PF3D7_0704600, HECT-type E3 ubiquitin transferase, Plasmodium falciparum

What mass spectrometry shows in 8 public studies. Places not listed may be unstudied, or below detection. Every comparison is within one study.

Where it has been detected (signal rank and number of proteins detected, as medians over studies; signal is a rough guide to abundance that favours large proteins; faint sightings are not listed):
cultured cells (Plasmodium falciparum with Homo sapiens)  no. 940 of 2500 (1 study)
cultured cells  no. 1400 of 3800 (2 studies, 1300 to 1400)
gametocytes  no. 1600 of 4300 (1 study)
asexual blood stage (Plasmodium falciparum with Homo sapiens)  no. 1900 of 5900 (1 study)
stage V gametocytes  no. 1300 of 2300 (1 study)

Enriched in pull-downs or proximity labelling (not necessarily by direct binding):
PF3D7_1451200-GFP pull-down vs control beads [GFP-trap pull-downs from nuclear extract of mixed-stage asexual Plasmodium falciparum 3D7 parasites]: 3.1× (n=4)
PhIL1-BirA-GFP with biotin vs wild-type 3D7 with biotin [streptavidin pull-downs from Plasmodium falciparum PfPhIL1-BirA-GFP blood-stage parasites vs streptavidin pull-downs from Plasmodium falciparum 3D7 blood-stage parasites]: 2.5× (n=2)
PfSAMS-GFP-BirA pull-down vs wild-type NF54 control pull-down [streptavidin pull-downs from schizont-stage Plasmodium falciparum NF54 parasites cultured in human erythrocytes]: quantified only in PfSAMS BioID (n=3)